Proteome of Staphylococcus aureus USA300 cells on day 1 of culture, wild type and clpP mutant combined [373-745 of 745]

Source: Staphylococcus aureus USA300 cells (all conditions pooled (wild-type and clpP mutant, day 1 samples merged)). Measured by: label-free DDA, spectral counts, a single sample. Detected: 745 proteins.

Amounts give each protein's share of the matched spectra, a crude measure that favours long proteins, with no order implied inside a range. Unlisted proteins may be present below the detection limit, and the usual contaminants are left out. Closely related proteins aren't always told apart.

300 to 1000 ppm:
• A0A0D1HIV5 (Putative aldehyde dehydrogenase AldA)
• A0A0D6GCI3 (NADPH-dependent oxidoreductase)
• A0A0U1MMR6 (Cell cycle protein GpsB)
• A0A380EJT0 (TelA-like protein)
• A0A5S9I3X3 (Dihydrolipoamide acetyltransferase component of pyruvate dehydrogenase complex)
• A0AA40MHR1 (HAD family hydrolase)
• A0AAX2K2D1 (D-lactate dehydrogenase)
• accA (Acetyl-coenzyme A carboxylase carboxyl transferase subunit alpha) [A0A0D3Q8K8]
• ACR79_01905 (Alanine--glyoxylate aminotransferase family protein) [A0A0D6HFD0]
• ACR79_03695 (Uncharacterized protein) [W8TX31]
• ACR79_07795 (PH domain-containing protein) [A0A0D3QAJ7]
• ACR79_08645 (Quaternary amine transport ATP-binding protein) [A0A2C9TQT2]
• ACR79_12235 (Probable succinyl-diaminopimelate desuccinylase) [A0A1S6BAQ0]
• ACR79_12670 (Exported protein) [A0A0D1HE14]
• ACR79_13015 (Hydroxyacid dehydrogenase) [A0A133Q179]
• acyP (acylphosphatase) [W8U612]
• addB_2 (Helicase-exonuclease AddAB, AddB subunit) [A0A2X2KAH5]
• adk (Adenylate kinase) [W8TRE5]
• ald (Alanine dehydrogenase) [A0AAW4Y497]
• apt (Adenine phosphoribosyltransferase) [P68780]
• arlR (Response regulator ArlR) [W8UAS4]
• aroA_2 (3-phosphoshikimate 1-carboxyvinyltransferase) [A0AAN1ZN08]
• aroF (Chorismate synthase) [A0A0U1ML81]
• AS572_02835 (Acetyltransferase) [A0A0D1HTG9]
• AS572_03620 (Organic hydroperoxide resistance protein) [A0A229LTT5]
• AS572_09850 (Staphylococcal protein) [A0A4T9WQT6]
• asd (Aspartate-semialdehyde dehydrogenase) [A0A5S9I481]
• atpG (ATP synthase gamma chain) [A0AAU9GZD6]
• atpH (ATP synthase subunit delta) [A0A2S6D4J6]
• bkdAB (Pyruvate dehydrogenase E1 component subunit beta) [A0A0U1MLK4]
• BN1321_240125 (UbiC transcription regulator-associated domain protein) [A0A0U1MKZ3]
• BN1321_410051 (Carboxymuconolactone decarboxylase family protein) [A0A0K9IJ53]
• bsaA (Glutathione peroxidase) [A0A0U1MJJ8]
• bshA (Glycosyl transferase) [A0A2Y0ZK34]
• cfxE (Ribulose-phosphate 3-epimerase) [A0A0D1I5J3]
• clpQ (ATP-dependent protease subunit HslV) [W8U6J3]
• CNH36_02175 (DNA-binding protein) [A0AAU8WLX8]
• CNH36_04850 (Phosphatase) [A0AAU8WNA1]
• CNH36_09910 (DNA repair protein Rad50) [A0AAU8X172]
• coaE (Dephospho-CoA kinase) [A0A0U1MMV9]
• cpfC (Coproporphyrin III ferrochelatase) [A0AAP7YS17]
• cshA (DEAD-box ATP-dependent RNA helicase CshA) [W8UW17]
• cshB (DEAD-box ATP-dependent RNA helicase CshB) [A0AAP6WS71]
• CV021_02155 (3-hydroxy-3-methylglutaryl coenzyme A reductase) [A0A6A9GRW1]
• CV021_04990 (NUDIX domain-containing protein) [A0A2S6D6X0]
• CV021_11650 (Oligoendopeptidase F) [A0A7Z1N1S1]
• CV021_17735 (Ferrichrome ABC transporter substrate-binding protein) [A0A6B5DET3]
• dehH1 (3-oxoadipate enol-lactonase) [A0A0Y9U704]
• dhaK (Dihydroxyacetone kinase) [W8USS9]
• DQU50_02745 (NERD domain-containing protein) [A0A0D1GC10]
• DQU50_13085 (Oxidoreductase) [A0AAX2YZZ4]
• E1948_00900 (DNA-binding protein) [A0AAE8P8V2]
• E1948_00945 (Aldo/keto reductase) [A0AAE8P9N2]
• EIG94_01365 (5-carboxyvanillic acid decarboxylase) [A0A0Z1EBY9]
• EIH03_07110 (LLM class flavin-dependent oxidoreductase) [A0AB37XRW6]
• EIH03_12500 (SUF system NifU family Fe-S cluster assembly protein) [A0AB37XP67]
• era (GTPase Era) [A0AAW4Y4S6]
• esaA (Type VII secretion system accessory factor EsaA) [A0A6G4Q5L1]
• fabH_1 (Beta-ketoacyl-[acyl-carrier-protein] synthase III) [A0A0D6HWC8]
• fabZ (3-hydroxyacyl-[acyl-carrier-protein] dehydratase FabZ) [A0A898CN24]
• ffh (Signal recognition particle protein) [A0AA40JKP8]
• fhs_2 (formate--tetrahydrofolate ligase) [A0A380ELJ4]
• fmt (Methionyl-tRNA formyltransferase) [A0A380DYN4]
• folB (Dihydroneopterin aldolase) [P56740]
• folE2 (GTP cyclohydrolase FolE2) [A0A6B1RJD4]
• folP (Dihydropteroate synthase) [O05701]
• G0004_01555 (TrkA family potassium uptake protein) [A0A6B5TTI0]
• G0Y31_04825 (ATP-binding cassette domain-containing protein) [A0A6G4N3V6]
• G0Y31_05435 (CDP-glycerol glycerophosphotransferase family protein) [A0A6G4N473]
• G0Z31_04700 (Amino acid ABC transporter ATP-binding protein) [A0AAP7BYH5]
• GAY51_01860 (FMN-dependent NADPH-azoreductase) [A0A6B5JKM2]
• GAY51_02110 (TIGR01741 family protein) [A0A6A9GW39]
• GAY51_03420 (DUF86 domain-containing protein) [A0A6A9GTG9]
• gid (Methylenetetrahydrofolate--tRNA-(uracil-5-)-methyltransferase TrmFO) [A0AB72W9I6]
• glmU (Bifunctional protein GlmU) [A0AB74E7P4]
• gmk_1 (Guanylate kinase) [X5E322]
• GO814_02920 (TIGR04141 family sporadically distributed protein) [A0A5P6T026]
• GO814_03070 (DUF1963 domain-containing protein) [A0A5A8VL07]
• GO814_09325 (HTH-type transcriptional regulator) [A0A5A8VR20]
• GO814_12305 (Uncharacterized protein) [A0A5P6T6B8]
• GO941_00060 (2-dehydropantoate 2-reductase) [A0A6B0CT50]
• gpsA (Glycerol-3-phosphate dehydrogenase) [A0A380DS31]
• grsB (Putative long chain fatty acid-CoA ligase VraA) [A0AAE2ZS18]
• guaC (GMP reductase) [A0A6G4IW94]
• hemE (Uroporphyrinogen decarboxylase) [A0AAE8TKZ6]
• hisS (Histidine--tRNA ligase) [P60911]
• hom (Homoserine dehydrogenase) [A0A168BA53]
• hslO (33 kDa chaperonin) [A0A850G082]
• hutG (Formimidoylglutamase) [A0A2X2JRV3]
• isaA (Probable transglycosylase IsaA) [P60158]
• isaB (Immunodominant staphylococcal antigen B) [Q9LAB5]
• iscR (Iron-sulfur cluster regulator IscR) [A0A2X2K6J6]
• lexA_2 (CI-like repressor, phage associated) [A0A062W679]
• lytR_2 (Cell envelope transcriptional attenuator) [A0A8G2M9J8]
• M1K003_0254 (Glyoxalase/bleomycin resistance protein/dioxygenase) [A0A9P2YVV7]
• metE (5-methyltetrahydropteroyltriglutamate--homocysteine methyltransferase) [A0A6B0C3H1]
• mgrA (HTH-type transcriptional regulator MgrA) [P0C1S0]
• moaB (Molybdenum cofactor biosynthesis protein B) [A0A0E8HMR4]
• modA (Molybdate-binding protein) [A0A380DRT4]
• mqo1 (Probable malate:quinone oxidoreductase) [A0A122KMW0]
• msrB (Peptide methionine sulfoxide reductase MsrB) [W8TTH3]
• murA (UDP-N-acetylglucosamine 1-carboxyvinyltransferase) [A0A2L0P0N5]
• murB (UDP-N-acetylenolpyruvoylglucosamine reductase) [P61431]
• murC (UDP-N-acetylmuramate--L-alanine ligase) [O31211]
• murD (UDP-N-acetylmuramoylalanine--D-glutamate ligase) [P0A091]
• mvaK1 (mevalonate kinase) [Q9FD85]
• nagB (Glucosamine-6-phosphate deaminase) [W8TNV7]
• NCTC10702_03556 (Acetyltransferase (GNAT) family protein) [A0A380ENK1]
• NCTC5664_01999 (Leukocidin S subunit) [A0A380DUN6]
• NCTC5664_03870 (Exported protein) [A0A166QK95]
• NCTC6133_00611 (protein arginine kinase) [A0A380DKA9]
• NCTC7878_01083 (Zinc-type alcohol dehydrogenase-like protein) [A0A166K7I5]
• NCTC7878_03350 (Lipoprotein) [A0A166EAB0]
• noc (Nucleoid occlusion protein) [A0AAW4Y9W4]
• odh (6-phosphogluconate dehydrogenase, decarboxylating) [A0A224AZF5]
• pdxK (pyridoxal kinase) [A0A8G2M9N7]
• pfkB (Tagatose-6-phosphate kinase) [A0AAW4Y3V3]
• plsX (Phosphate acyltransferase) [A0A390QIR9]
• pncB (Nicotinate phosphoribosyltransferase) [A0A0U1MPU0]
• prfA (Peptide chain release factor 1) [W8UVY7]
• proC (Pyrroline-5-carboxylate reductase) [A0A6H4CF14]
• purL (Phosphoribosylformylglycinamidine synthase subunit PurL) [A0A8G2HXL3]
• purN (Phosphoribosylglycinamide formyltransferase) [A0A6B5K559]
• pyrD (Dihydroorotate dehydrogenase (quinone)) [A0A0H2A1G1]
• pyrR (Bifunctional protein PyrR) [W8U6N8]
• qoxA (Probable quinol oxidase subunit 2) [A0A6B0BP84]
• QU38_11155 (Lipoprotein) [A0AA40MIQ1]
• rapZ (RNase adapter RapZ) [A0AAP6TCU6]
• rbfA_1 (Ribosome-binding factor A) [A0A133Q056]
• rdgB_1 (dITP/XTP pyrophosphatase) [X5EJQ9]
• recN (DNA repair protein RecN) [A0AAJ5CRX2]
• rex_2 (Redox-sensing transcriptional repressor Rex) [A0A8G2I1G1]
• rir2 (ribonucleoside-diphosphate reductase) [Q9Z5C7]
• rlmB (Putative TrmH family tRNA/rRNA methyltransferase) [A0AAW4Y7P0]
• rnc (Ribonuclease 3) [A0A0U1MIY9]
• rnr (Ribonuclease R) [Q7WRP6]
• rplK (Large ribosomal subunit protein uL11) [A0A0D1JCM4]
• rplS (Large ribosomal subunit protein bL19) [A0A0D1I5G9]
• rpmD (Large ribosomal subunit protein uL30) [W8UVN7]
• rpsL (Small ribosomal subunit protein uS12) [A0A115CJE9]
• rpsO (Small ribosomal subunit protein uS15) [W8U6H8]
• rpsP (Small ribosomal subunit protein bS16) [W8U6K4]
• rpsT (Small ribosomal subunit protein bS20) [A0A8G2HWJ4]
• rsbW (Serine-protein kinase RsbW) [P0C1V2]
• SAMEA1531725_01793 (ABC transporter ATP-binding protein) [A0AAJ4YXU8]
• SAMEA4552975_00438 (Neutral zinc metallopeptidase family) [A0AAN2D5F7]
• SAMEA70245418_01047 (GTPases (Dynamin-related)) [A0A7I8NK77]
• secF (Multifunctional fusion protein) [A0A844R695]
• smc_1 (Chromosome partition protein Smc) [A0A380EH88]
• srrA (Transcriptional regulatory protein SrrA) [Q9L524]
• srrB (Sensor protein SrrB) [Q9L523]
• ssbA (Single-stranded DNA-binding protein) [A0A0D1JHQ1]
• tarI (Ribitol-5-phosphate cytidylyltransferase) [A0A6B5FBM8]
• tcdA (tRNA threonylcarbamoyladenosine dehydratase (T(6)A37 dehydratase)) [A0A0U1MMC9]
• TMSFP482_03650 (NAD(P)-dependent oxidoreductase) [A0A5S9C386]
• TMSFP482_08250 (Protein DltD) [A0A5S9EUT0]
• TMSFP482_14040 (Thioredoxin reductase) [A0A5S9EUG4]
• TMSFP482_14410 (2-oxoisovalerate dehydrogenase subunit alpha) [A0A5S9C492]
• TMSFP482_14500 (Biotin carboxylase) [A0A5S9I4R7]
• TMSFP482_20350 (Haloacid dehalogenase) [A0A5S9EVK1]
• TMSFP482_22250 (TetR family transcriptional regulator) [A0A5S9C511]
• trap (Signal transduction protein TRAP) [D2Y0C0]
• walR (Transcriptional regulatory protein WalR) [Q9RDT5]
• yabR (Polyribonucleotide nucleotidyltransferase) [W8TRX1]
• ycfH (Deoxyribonuclease YcfH) [A0A8G2M9R9]
• ydaG (General stress protein) [X5EGR8]
• yerC (His repressor) [W8UWG3]
• yfbR (Hydrolase) [A0A2S6D4Y0]
• yhdN (Aldo/keto reductase) [A0A0D6HM65]
• ykaA (DUF47 domain-containing protein) [A0A0D1GNJ9]
• ylbN (DNA-binding protein) [W8TZV9]
• yloU (Alkaline shock protein) [W8UYD8]
• yqfL (Putative pyruvate, phosphate dikinase regulatory protein) [A0A8G2M7G7]
• yvdD (Cytokinin riboside 5'-monophosphate phosphoribohydrolase) [A0A8S1I7A5]
• yxeP_1 (Carboxypeptidase, M20(D) family) [A0AB74PZK8]

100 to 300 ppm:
• A0A090M279 (Threonine synthase)
• A0A6B0B8I2 (Cof-type HAD-IIB family hydrolase)
• ACR79_02030 (Thioredoxin) [W8UWZ2]
• ACR79_03995 (UPF0637 protein ACR79_03995) [A0A0D6GKV9]
• ACR79_05850 (Uncharacterized protein) [W8U115]
• ACR79_07360 (Uncharacterized protein) [A0A0D6H5I9]
• ACR79_08075 (Uncharacterized protein) [X5DSI9]
• ACR79_09100 (Lipoprotein) [A0A0D6GCD0]
• ACR79_13460 (Cytosolic protein) [A0A133PZE9]
• addA (ATP-dependent helicase/nuclease subunit A) [A0A6A9GQS6]
• agrA (Accessory gene regulator protein A) [P0A0I7]
• ahrC (Arginine repressor) [A0A0U1MLL9]
• ald2 (Alanine dehydrogenase) [A0A2S6DSZ5]
• aldC_2 (Alpha-acetolactate decarboxylase) [A0A380DSI2]
• amaP (Alkaline shock response membrane anchor protein AmaP) [A0A6A9GS35]
• ansA (asparaginase) [A0A380DUJ5]
• arcA (Arginine deiminase) [A0A641A7G4]
• AS572_02275 (L-threonine 3-dehydrogenase) [A0A2S6DF38]
• AS572_05115 (Pyridoxal phosphate homeostasis protein) [A0A5S9I3I2]
• AS572_08160 (dUTP diphosphatase) [A0A5S9I536]
• AS572_11495 (Membrane protein) [A0A2S6DFR6]
• AS572_12095 (2,5-diketo-D-gluconic acid reductase) [A0A2S6DHR1]
• azo1 (FMN-dependent NADPH-azoreductase) [Q50H63]
• azoR (FMN dependent NADH:quinone oxidoreductase) [A0A0Z0QAQ2]
• birA_2 (Biotin-protein ligase / Biotin operon repressor) [A0A380E1I8]
• BN1321_260212 (Membrane-bound serine protease) [W8U5J3]
• BN1321_290001 (Serine hydrolase family protein) [A0A0U1MNX6]
• camS (Sex pheromone staph-cAM373) [Q8L313]
• catE_1 (Glyoxalase) [A0A224B579]
• ccpA_1 (Catabolite control protein A) [A0A380EL86]
• cinA (Putative competence-damage inducible protein) [A0A389XUJ1]
• clfA (Clumping factor A) [A0A380DLV9]
• CNH36_09280 (Maebl) [A0AAU8X150]
• CNH36_09845 (Coproporphyrinogen III oxidase) [A0AAU8WSF9]
• coaW (Type II pantothenate kinase) [A0AAN1ZRV1]
• copC (P-type Cu(+) transporter) [J7SC53]
• D7S40_00690 (Glycosyltransferase) [A0A641AB35]
• D7S40_03050 (Uncharacterized protein) [A0A641ACN3]
• D7S40_07790 (Phosphoglucomutase) [A0A641A680]
• D7S40_09530 (Glycosyltransferase) [A0A641A676]
• dapB (4-hydroxy-tetrahydrodipicolinate reductase) [A0AAE8TIZ2]
• dinG (3'-5' exonuclease DinG) [A0A8S1IA18]
• divIB (Cell division protein DivIB) [A0AA40JL29]
• DQU50_03295 (Fatty acid-binding protein DegV) [A0AAX2YYH7]
• DQU50_13985 (Hydrolase) [A0A391FBS3]
• E1948_00290 (HAD family hydrolase) [A0AAE2ZRM5]
• E1948_02715 (DUF1641 domain-containing protein) [A0AAE3D2Z5]
• E1948_06720 (4-hydroxybenzoyl-CoA thioesterase family active site protein) [A0A518QCL3]
• ebh (Extracellular matrix-binding protein ebh) [A0AAX2YZC5]
• ecsA_1 (ABC transporter (ATP-binding protein)) [A0A0D1IP72]
• EIH03_05705 (Coagulase) [A0AB37XW50]
• EP54_00760 (Oligoribonuclease) [A0A2C9TZ65]
• femA (Aminoacyltransferase FemA) [P0A0A5]
• fni (Isopentenyl-diphosphate delta-isomerase) [P58052]
• G0004_03350 (Probable cytosol aminopeptidase) [A0A6B3IV25]
• G0004_06030 (CDP-glycerol glycerophosphotransferase family protein) [A0A6B5FLJ7]
• G0Y27_04315 (Peptidase M20 domain-containing protein 2) [A0A6G4Q1F8]
• G0Y31_07640 (DNA polymerase III subunit alpha) [A0A6G4N5K2]
• G6X74_00295 (TIGR01741 family protein) [A0A6G4ZG38]
• GAY51_07600 (Aminotransferase class I/II-fold pyridoxal phosphate-dependent enzyme) [A0A6B5I0I7]
• GAY51_13635 (YbbR-like domain-containing protein) [A0A6B5TA90]
• gbsA (Betaine-aldehyde dehydrogenase) [Q9L4P8]
• GF572_10425 (Protein from nitrogen regulatory protein P-II (GLNB) family) [A0A6A8G0N4]
• glpD (Glycerol-3-phosphate dehydrogenase) [A0A0D6GSN2]
• glpK (Glycerol kinase) [A0A0D1GHN8]
• GO793_07700 (2-oxoacid:acceptor oxidoreductase subunit alpha) [A0A6B0BM77]
• GO941_12530 (Peptide chain release factor 3) [A0A6B0CVM2]
• GQX37_06235 (UPF0342 protein GQX37_06235) [A0A850FYQ8]
• gtaB (UTP--glucose-1-phosphate uridylyltransferase) [A0AAJ4YWL7]
• GZ130_03915 (UPF0358 protein GZ130_03915) [A0ABD6JDS9]
• GZ130_12980 (MAP domain-containing protein) [A0ABD6JJ91]
• HH313_000742 (Glycerate kinase) [A0ABD6ZYX4]
• icaR (Biofilm operon icaADBC HTH-type negative transcriptional regulator IcaR) [W8TT72]
• infC (Translation initiation factor IF-3) [A0A0U1MMT1]
• ispA (Farnesyl diphosphate synthase) [A0A2U0IQD7]
• LB359_03510 (GTP diphosphokinase) [A0AAW4Y4V8]
• LB359_04320 (Amidase domain-containing protein) [A0AAW4Y630]
• LB359_07410 (Copper-exporting P-type ATPase) [A0AAW4Y751]
• LB359_07960 (DUF4242 domain-containing protein) [A0AAW4Y796]
• LB359_08360 (Serine protease HtrA-like) [A0AAW4Y7L5]
• LB359_15090 (Arylamine N-acetyltransferase) [A0AAW4YCC8]
• lctP_2 (L-lactate permease) [A0A390ZEY3]
• lpl2_3 (Lipoprotein) [A0A380EDR7]
• ltaS (Lipoteichoic acid synthase) [A0A6G4Q3K2]
• lukF-PV (Leucotoxin LukD) [A0A1S5YLW8]
• lukG (Bi-component leukocidin LukGH subunit G) [A0A6A9GWK6]
• luxA (LLM class flavin-dependent oxidoreductase) [A0A391E2C4]
• M1K003_0593 (D-lactate dehydrogenase) [A0A9N8IHJ4]
• menc (o-succinylbenzoate synthase) [Q53635]
• merA_1 (FAD-containing oxidoreductase) [A0A2I7Y7Y9]
• metN2_1 (Methionine ABC transporter ATP-binding protein) [A0A8G2M9W2]
• mfd (Transcription-repair-coupling factor) [A0AAP7YRV8]
• mnmE (tRNA modification GTPase MnmE) [A0AAW4YAP0]
• moaC (Cyclic pyranopterin monophosphate synthase) [A0A2W3FX70]
• mraW (Ribosomal RNA small subunit methyltransferase H) [A0A2X2KZD6]
• mrnC (Mini-ribonuclease 3) [A0A0U1MEN3]
• msrR (Regulatory protein MsrR) [W8TWH5]
• murE (UDP-N-acetylmuramoyl-L-alanyl-D-glutamate--L-lysine ligase) [A0A2Y1SX98]
• NCTC10702_01302 (Cell division inhibitor) [A0A133Q6U1]
• NCTC5664_01237 (Thioesterase superfamily protein) [A0A380DQ17]
• NCTC7972_00277 (Cell shape-determining protein MreC) [A0A8G2HWE8]
• NCTC7972_00575 (Na(+)-linked D-alanine glycine permease) [A0A8G2HYV4]
• NCTC7972_00667 (Peptidase, M16 family) [A0A8G2HZ14]
• NCTC7972_02389 (Phosphoglycolate phosphatase) [A0A8G2I0B1]
• nuc (Thermonuclease) [P00644]
• pabA_1 (Aminobenzoate synthetase) [W8TNJ4]
• pbp2 (Penicillin binding protein 2) [A0A6F8Z5L1]
• pbuG (Xanthine/uracil/thiamine/ascorbate permease family protein) [A0A8G2I2C8]
• polA_1 (DNA polymerase I) [A0A6B0AH94]
• porB (2-oxoglutarate oxidoreductase, beta subunit) [A0AAN1ZND4]
• ppnK (NAD kinase) [H6UH60]
• pri (Primase-like protein) [E2FYW7]
• prpC (protein-serine/threonine phosphatase) [A0A2X2JXA9]
• pyrB (Aspartate carbamoyltransferase) [A0A6G4Z527]
• QU38_05810 (Uncharacterized protein) [A0AA40JND5]
• QU38_08345 (Free methionine-(R)-sulfoxide reductase) [A0AA40JLZ7]
• QU38_08820 (cysteine desulfurase) [A0AA40JMI5]
• QU38_13645 (RNA methyltransferase) [A0AA40MIE7]
• QU38_13840 (Peptidoglycan-binding protein LysM) [A0AA40JLY3]
• racE (Glutamate racemase) [A0A6B1RJW0]
• rbgA (Ribosome biogenesis GTPase A) [A0A166Q2N9]
• rbsK (Ribokinase) [A0AAE2ZTG8]
• ridA (Aminoacrylate/iminopropionate hydrolase/deaminase) [A0A0U1MEJ5]
• rlmH (Ribosomal RNA large subunit methyltransferase H) [P0C1V0]
• rocF (Arginase) [A0AAX2YL69]
• rot (HTH-type transcriptional regulator rot) [H9BRR4]
• rpi (Ribose-5-phosphate isomerase A) [W8UVF5]
• rplQ_1 (50S ribosomal protein L17) [A0A380EL11]
• rpmA (Large ribosomal subunit protein bL27) [A0ABF7PGN3]
• rpoB_1 (DNA-directed RNA polymerase) [A0A380DMD9]
• rpoY (DNA-directed RNA polymerase subunit epsilon) [A0A5S9I4Z0]
• rpsS (Small ribosomal subunit protein uS19) [A0A0D1GJS3]
• rsmI (Ribosomal RNA small subunit methyltransferase I) [A0A2S6DT22]
• saeR (Response regulator SaeR) [H9BRQ0]
• SAMEA1531725_01313 (DUF4889 domain-containing protein) [A0AAJ5CSU2]
• SAMEA4552975_00976 (Disulfide oxidoreductase) [A0AAN2D5X0]
• SAMEA4552975_01494 (Type VII secretion system protein EssB) [A0AAN1ZPY5]
• SAMEA4552975_02142 (Acyl-CoA dehydrogenase) [A0AAN1ZR67]
• sarS (HTH-type transcriptional regulator SarS) [A0A380ECY9]
• sarZ (HTH-type transcriptional regulator SarZ) [A0A0U1MSF0]
• scdA (Iron-sulfur cluster repair protein ScdA) [A0A131JWB1]
• scrB (Sucrose-6-phosphate hydrolase) [A0AAJ4YYU4]
• sepF (Cell division protein SepF) [Q9ZHA2]
• serA (D-3-phosphoglycerate dehydrogenase) [A0A3A5LA45]
• sraP (Serine-rich adhesin for platelets) [Q8VQ99]
• t (GNAT family N-acetyltransferase) [E9KNQ1]
• tadA_2 (ComE operon protein 2) [A0A380EKP3]
• tagD (Glycerol-3-phosphate cytidylyltransferase) [A0AAW4Y3X4]
• tarJ (Ribulose-5-phosphate reductase) [A0AAJ4YWG5]
• thiI (Probable tRNA sulfurtransferase) [A0A2X2JUE7]
• thiN_1 (Thiamin pyrophosphokinase) [A0A1D4QMZ4]
• thyA_1 (Thymidylate synthase) [A0A0D1HI40]
• TMSFP482_09130 (Bifunctional metallophosphatase/5'-nucleotidase) [A0A5S9ETT7]
• TMSFP482_09270 (Acetyltransferase) [A0A5S9I3P9]
• TMSFP482_10290 (DNA polymerase beta) [A0A5S9C473]
• TMSFP482_15000 (Ribosomal RNA small subunit methyltransferase E) [A0A5S9EV80]
• TMSFP482_19950 (UDP-N-acetylglucosamine 2-epimerase (non-hydrolyzing)) [A0A5S9EVJ1]
• TMSFP482_24540 (Acyl esterase) [A0A5S9I596]
• trxA (Thioredoxin) [P0A0K6]
• ugpQ (Glycerol phosphoryl diester) [Q7DJC4]
• ureE (Urease accessory protein UreE) [A0A2X2K9C0]
• xpt (Xanthine phosphoribosyltransferase) [A0A0D1J8C4]
• ybeY (Endoribonuclease YbeY) [A0A380DVR3]
• ybeZ (PhoH-like protein) [A0A0Z0FZP9]
• ydhK (DUF1541 domain-containing protein) [A0A0B5KSV7]
• yjbK (Adenylate cyclase) [A0A2S6D7Y3]
• ylbP (Uncharacterized N-acetyltransferase ACR79_03605) [W8TX14]
• ytmI (GNAT family acetyltransferase) [A0A380DR20]
• ywaC (GTP pyrophosphokinase YwaC) [A0A090LV43]

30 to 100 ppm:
• ACR79_07620 (Glyoxalase-like domain protein) [W8U8R7]
• ACR79_12145 (Histidine kinase) [A0A1E8WWT6]
• arcB (Ornithine carbamoyltransferase) [Q7AS71]
• AS572_07935 (Membrane protein) [A0A2S6DHF3]
• BN1321_380119 (Inosine-uridine preferring nucleoside hydrolase) [A0A0U1MTP4]
• BSZ10_05280 (DNA-binding response regulator) [A0ABF7PKX9]
• CH52_06005 (2-dehydropantoate 2-reductase) [A0A0J9X283]
• dltB_2 (D-alanyl transfer protein DltB) [A0A380E005]
• dnaC_1 (Replicative DNA helicase) [A0AB74Q1G1]
• dnaI (Helicase loader) [A0A0U1MMS5]
• G0Y35_01005 (GNAT family N-acetyltransferase) [A0A6G4JDU7]
• GAY51_01040 (NAD(P)-binding protein) [A0A6B1RPA1]
• GAY51_06485 (S1 RNA-binding domain-containing protein) [A0A6B1RVA0]
• LB359_17300 (Thiamine pyrophosphate-dependent enzyme) [A0AAW4YDK4]
• metN_1 (ABC transporter ATP-binding protein) [A0AAE8PAX3]
• mlhB_1 (Esterase/lipase) [A0AAN2D6S3]
• mntA (ABC superfamily ATP binding cassette transporter, ABC protein) [Q99VY2]
• priA (Replication restart protein PriA) [A0A2S6DHZ5]
• purH (Bifunctional purine biosynthesis protein PurH) [A0A0U1MHX6]
• QU38_06630 (Acetolactate synthase) [A0AA40JMS4]
• queF (NADPH-dependent 7-cyano-7-deazaguanine reductase) [A0A0Z1AY92]
• radA (DNA repair protein RadA) [A0A7I8NP28]
• rsmG (Ribosomal RNA small subunit methyltransferase G) [A0A0D1JVI9]
• spxH (ClpXP adapter protein SpxH) [P0C5Z9]
• srmB (DNA/RNA helicase of DEAD/DEAH box family) [A0A5N5IJM1]
• tgt (Queuine tRNA-ribosyltransferase) [A0A850G3H1]
• TMSFP482_01410 (Branched-chain amino acid transport system carrier protein) [A0A5S9I310]
• uvrB_1 (UvrABC system protein B) [A0A8S1I5J7]
• yihA (Probable GTP-binding protein EngB) [A0AAE2ZW88]